**cullin 3a (cul3a) in Danio rerio**

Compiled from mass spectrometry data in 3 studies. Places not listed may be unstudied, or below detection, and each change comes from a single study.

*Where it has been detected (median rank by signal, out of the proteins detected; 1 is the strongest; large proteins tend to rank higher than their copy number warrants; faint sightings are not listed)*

sperm | no. 250 of 4700 (1 study)
embryo | no. 1300 of 3800 (1 study)
atrium | no. 1800 of 5300 (1 study)
ventricle | no. 1800 of 5000 (1 study)